Putative RNA-binding protein (C4B63_42g82) in Trypanosoma cruzi

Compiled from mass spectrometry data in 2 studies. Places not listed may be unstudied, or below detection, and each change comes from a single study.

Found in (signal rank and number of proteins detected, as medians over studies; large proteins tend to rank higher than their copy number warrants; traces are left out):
trypomastigotes: no. 730 of 2300 (1 study)
cultured cells: no. 1300 of 3200 (1 study)
cultured cells (Trypanosoma cruzi with Rattus norvegicus): no. 1400 of 3100 (1 study)

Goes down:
metacyclic trypomastigotes vs epimastigotes [Trypanosoma cruzi Sylvio X10 metacyclic trypomastigotes purified from culture vs Trypanosoma cruzi Sylvio X10 epimastigotes from axenic culture]: 1.7× (n=4)
cell-derived trypomastigotes vs epimastigotes [Trypanosoma cruzi Sylvio X10 cell culture-derived trypomastigotes from infected H9-C2 cardiomyocyte cultures vs Trypanosoma cruzi Sylvio X10 epimastigotes from axenic culture]: 1.7× (n=4)